Ctc1 (CST complex subunit CTC1), Mus musculus

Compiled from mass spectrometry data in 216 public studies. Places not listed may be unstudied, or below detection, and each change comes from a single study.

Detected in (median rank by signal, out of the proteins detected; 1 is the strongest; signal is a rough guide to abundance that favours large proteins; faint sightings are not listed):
• embryo head; rank 960 of 7400 (1 study)
• urine; rank 300 of 580 (1 study)
• B16-F10 cells; rank 1300 of 7400 (1 study)
• C2C12 cells; rank 1700 of 6100 (2 studies, 1200 to 2300)
• neocortex; rank 1600 of 5100 (1 study)
• MIN6 cells; rank 2100 of 8300 (1 study)
• somites; rank 2000 of 7500 (1 study)
• retinal progenitor cells; rank 1600 of 4700 (1 study)
• ML-1 cells; rank 2000 of 7000 (1 study)
• gastruloids; rank 1700 of 5000 (1 study)
• spinal cord neural stem cells; rank 1800 of 5400 (1 study)
• cortical neurons (Mus musculus with West Nile virus); rank 1700 of 4800 (1 study)
• cortical astrocytes; rank 2000 of 6500 (1 study)
• anterior presomitic mesoderm; rank 2200 of 7500 (1 study)
• Th2 cells; rank 2100 of 7200 (2 studies, 1800 to 2400)
• CGR8 cells; rank 2000 of 6000 (1 study)
• posterior presomitic mesoderm; rank 2200 of 7400 (1 study)
• induced regulatory T cells; rank 1600 of 3800 (1 study)
• B cells; rank 2100 of 6000 (3 studies, 1200 to 2400)
• activated CD4+ T cells; rank 1900 of 4800 (1 study)
• lymph node T cells; rank 2300 of 7000 (1 study)
• bone marrow inflammatory monocytes; rank 2200 of 6700 (1 study)
• mIMCD-3 cells; rank 2000 of 5100 (2 studies, 1600 to 2300)
• Neuro-2a cells; rank 2400 of 7200 (2 studies, 1900 to 2800)
• N9 microglia; rank 2200 of 6300 (1 study)
• activated splenocytes; rank 2000 of 5000 (1 study)
• cardiac outflow tract; rank 2300 of 6200 (1 study)
• neural stem cells; rank 2300 of 6500 (2 studies, 2300 to 2400)
• B16 cells; rank 2200 of 5600 (1 study)
• IMG microglial cells; rank 2600 of 7700 (2 studies, 1600 to 3600)
• embryonic cerebral cortex; rank 2400 of 6200 (2 studies, 1400 to 3300)
• MH22a cells; rank 2400 of 6300 (1 study)
• spermatogonia; rank 2600 of 7300 (1 study)
• NSC-34 cells; rank 2400 of 6300 (1 study)
• cytotoxic T cells; rank 2500 of 6600 (5 studies, 2300 to 3400)
• lung fibroblasts; rank 2600 of 7100 (1 study)
• lung adenocarcinoma cells; rank 2300 of 5500 (1 study)
• head; rank 2400 of 5800 (1 study)
• round spermatids; rank 2700 of 7000 (1 study)
• spleen B cells; rank 2500 of 5900 (2 studies, 2200 to 2900)
• activated B cells; rank 2900 of 7800 (2 studies, 2400 to 3500)
• iKras PDAC cells; rank 2400 of 5100 (1 study)
• lung tumor; rank 2200 of 4400 (1 study)
• primary myoblasts; rank 2400 of 5000 (2 studies, 2200 to 2600)
• retina; rank 2500 of 5300 (4 studies, 520 to 3300)
• neuroblastoma tumor; rank 3100 of 8200 (2 studies, 2500 to 3800)
• pluripotent stem cells; rank 2900 of 7000 (1 study)
• spinal cord stem cell cultures; rank 2500 of 4900 (1 study)
• LLC cells; rank 2600 of 5500 (1 study)
• cancer-associated fibroblasts; rank 2600 of 5500 (1 study)
• MEF cells; rank 2500 of 5100 (1 study)
• cortical neurons; rank 2600 of 5500 (5 studies, 1600 to 3600)
• blood myeloid cells; rank 2800 of 6000 (1 study)
• testis; rank 3200 of 7800 (4 studies, 2400 to 5000)
• T cells; rank 2900 of 6800 (2 studies, 2800 to 3100)
• primary neurons; rank 3500 of 9200 (1 study)
• muscle stem cells; rank 3000 of 6900 (1 study)
• bEnd.3 cells; rank 2700 of 5300 (2 studies, 2300 to 3100)
• embryo; rank 2800 of 5700 (1 study)
• naive CD4+ T cells; rank 2400 of 4200 (2 studies, 2200 to 2600)
• microglia; rank 3000 of 6700 (6 studies, 2700 to 4100)
• blood progenitor cells; rank 3400 of 8300 (1 study)
• bone marrow pro/pre-B cells; rank 2400 of 4200 (1 study)
• fibroblasts; rank 3000 of 6400 (2 studies, 1900 to 4100)
• hippocampal neurons; rank 3400 of 8000 (1 study)
• embryonic fibroblasts; rank 3200 of 6800 (14 studies, middle half 2800 to 3600)
• liver endothelial cells; rank 2500 of 4100 (1 study)
• kidney medullary cells; rank 2600 of 4200 (1 study)
• astrocytes; rank 3300 of 6800 (2 studies, 2700 to 3900)
• embryonic stem cells; rank 2800 of 5000 (19 studies, middle half 2300 to 3100)
• bone marrow-derived macrophages; rank 3400 of 7100 (4 studies, 2700 to 5000)
• hematopoietic progenitor cells; rank 3300 of 6600 (1 study)
• podocytes; rank 3400 of 7400 (1 study)
• liver; rank 3700 of 8600 (5 studies, 2000 to 6200)
• spermatocytes; rank 3400 of 7000 (1 study)
• glomeruli; rank 4000 of 9700 (1 study)
• GT1-7 cells; rank 2600 of 4200 (1 study)
• forebrain; rank 3500 of 7600 (1 study)
• CD4+ T cells; rank 3400 of 7100 (6 studies, 2900 to 4900)
• immortalized bone marrow-derived macrophages; rank 3200 of 6300 (1 study)
• hepatoma cells; rank 3800 of 8600 (1 study)
• MutuDC cells; rank 3300 of 6400 (1 study)
• CD8+ T cells; rank 3500 of 6800 (10 studies, middle half 2600 to 3900)
• ovary; rank 3500 of 6900 (2 studies, 3100 to 4000)
• pancreatic epithelial cells; rank 3200 of 5400 (1 study)
• RAW264.7 cells; rank 3200 of 5300 (3 studies, 1200 to 3200)
• AML cells; rank 3300 of 5600 (1 study)
• BMA3.1A7 cells; rank 3300 of 5500 (1 study)
• spinal cord macrophages; rank 4100 of 8400 (1 study)
• striatum; rank 4200 of 8800 (1 study)
• thymus; rank 4000 of 7900 (2 studies, 3000 to 4900)
• kidney glomerulus; rank 4200 of 8800 (1 study)
• Hepa 1-6 cells; rank 4000 of 7800 (1 study)
• naive CD8+ T cells; rank 2900 of 4300 (1 study)
• LM3 cells; rank 3400 of 5800 (1 study)
• small cell lung cancer cells; rank 3400 of 5700 (1 study)
• hypothalamus; rank 3500 of 6000 (1 study)
• ileum; rank 3500 of 6100 (1 study)
• brain endothelial cells; rank 3900 of 7200 (1 study)
• colon epithelial cells; rank 3600 of 6200 (2 studies, 2300 to 4900)
• distal colon; rank 3600 of 6000 (1 study)
• skin fibroblasts; rank 3500 of 5400 (1 study)
• cerebellum; rank 3700 of 6300 (2 studies, 3400 to 4100)
• J774A.1 cells; rank 3700 of 5900 (1 study)
• cerebral cortex; rank 4100 of 7200 (3 studies, 3700 to 4100)
• proximal colon; rank 3800 of 5900 (1 study)
• preosteoclasts; rank 3700 of 5600 (1 study)
• γδT17 cells; rank 3800 of 6100 (1 study)
• BV-2 cells; rank 3900 of 6200 (3 studies, 2500 to 4100)
• lung; rank 4600 of 8400 (3 studies, 4000 to 5700)
• kidney; rank 4600 of 8200 (3 studies, 4100 to 4700)
• thoracic aorta; rank 4500 of 7900 (1 study)
• brain; rank 4700 of 8600 (4 studies, 4300 to 5800)
• visceral adipose tissue; rank 4800 of 8700 (1 study)
• dorsal root ganglion; rank 4500 of 7600 (2 studies, 3300 to 5700)
• Ba/F3 cells; rank 3900 of 5700 (1 study)
• neural retina; rank 4200 of 6200 (2 studies, 3600 to 4700)
• NIH-3T3 cells; rank 4300 of 6800 (2 studies, 4300 to 4400)
• liver sinusoidal endothelial cells; rank 4300 of 6500 (1 study)
• subcutaneous adipose tissue; rank 5000 of 8700 (1 study)
• hepatocytes; rank 4800 of 7700 (2 studies, 4700 to 4800)
• spleen; rank 5100 of 8300 (5 studies, 3800 to 5800)
• pancreatic cancer cells; rank 4800 of 7100 (1 study)
• hippocampus; rank 4900 of 7300 (3 studies, 3900 to 5000)
• brown adipose tissue; rank 5200 of 7900 (1 study)
• thalamus; rank 5700 of 8800 (1 study)

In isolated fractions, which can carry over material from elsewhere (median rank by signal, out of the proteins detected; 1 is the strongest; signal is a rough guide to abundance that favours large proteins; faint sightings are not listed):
• early differentiated embryonic stem cells, chromatin; rank 540 of 4200 (1 study)
• C2C12 cells, nucleus; rank 700 of 5800 (1 study)
• epiblast stem cells, chromatin; rank 620 of 4000 (1 study)
• C2C12 cells, cytoplasm; rank 1300 of 6900 (1 study)
• stem cells, chromatin; rank 1300 of 4600 (1 study)
• embryonic stem cells, chromatin; rank 2000 of 7900 (1 study)
• bone marrow, cytoplasm; rank 2200 of 8000 (1 study)

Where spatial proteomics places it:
• cytoplasm (UniProt gives nucleus and chromosome); liver

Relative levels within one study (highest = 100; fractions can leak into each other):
• microglia 100, BV-2 cells 44, cultured microglia 8
• fractions of neural stem cells: cytosol 100, whole 60, nucleus 37

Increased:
• CD8+ T cells from wild-type mice | CD3/CD28 stimulation for 48 h vs not stimulated, Foxk1 knockout | 1.5× (n=4)
• primary hepatocytes isolated from mouse liver, cultured | Lrrc58 siRNA B vs scramble siRNA | 1.3× (n=5)
• allograft tumors of mouse melanoma cells grown in C57BL/6 mice | Ndufs4 knockout vs non-targeting control | 1.3× (n=4)
• mouse MH22a hepatoma cells | tirapazamine-resistant subline (kept in 5 µM tirapazamine) vs parental line | 1.5× (n=3)
• CD11b-positive microglia isolated from cerebrum of mice | APP NL-G-F knock-in vs wild type, 12 months old | 2.2× (n=3)
• pancreas of mice | cerulein-induced acute pancreatitis vs sham | 1.6× (n=6)
• back skin of adult mice | cligosiban vs vehicle gel, both with imiquimod | 1.6× (n=6)
• back skin of adult mice | anti-IL-17RA antibody vs vehicle gel, both with imiquimod | 1.6× (n=6)
• sorted male germ cells from mouse testis | zygotene vs leptotene spermatocytes | 1.6× (n=3)

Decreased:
• primary B cells from mouse lymph nodes, activated in culture | LPS + IL-4 stimulation vs naive | 2.1× (n=3)
• primary B cells from mouse lymph nodes | activated vs naive | 2.5× (n=3)
• CD19+ B cells sorted from lymph nodes of adult C57BL/6 mice | LPS and IL-4 (24 h) vs naive | 1.6× (n=3)
• B cells purified from lymph nodes of adult C57BL/6 mice | anti-CD40 (40 h) vs naive | 1.5× (n=3)
• brain of C57BL/6J mice | 4 weeks vs 1 week of age | 2.6× (n=9)
• mouse Hepa1-6 hepatoma cells | 6-AN/Cys@ZIF-8 (24 h) vs untreated | 1.6× (n=4)
• mini-gut organoids grown from mouse Lgr5+ intestinal stem cells in Matrigel | differentiated enterocyte-like state (Wnt inhibition with IWP-2) vs crypt-like state (Wnt stimulation with CHIR99021) | 1.8× (n=3)
• mini-gut organoids grown in Matrigel from mouse Lgr5+ intestinal stem cells | differentiated (Wnt inhibition, IWP-2) vs crypt-like (Wnt stimulation, CHIR99021) | 1.7× (n=3)
• kidney of C57BL/6J mice | 4 weeks vs 1 week of age | 2.5× (n=10)
• RAW264.7-Dox-Cas9 mouse macrophage cells with Cas9 induced by doxycycline | LPS vs untreated, in ROSA control knockout cells | 2.7× (n=3)
• subcutaneous white adipose tissue of male C57BL/6J mice | cold (5 °C) vs thermoneutral (30 °C), 3 weeks | 1.7× (n=5)

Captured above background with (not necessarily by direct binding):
• ChIP pull-downs of crosslinked chromatin from mouse R1E embryonic stem cells | TRF2 ChIP vs IgG ChIP | 7.8× (n=4)
• ChIP pull-downs of crosslinked chromatin from mouse liver | TRF2 ChIP vs IgG ChIP | quantified only in TRF2 ChIP (n=4)

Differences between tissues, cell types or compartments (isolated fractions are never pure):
• mouse neural stem cells | nucleus vs whole cell input | 1.6× lower (n=4)
• mouse neural stem cells | nucleus vs cytosol | 2.7× lower (n=4)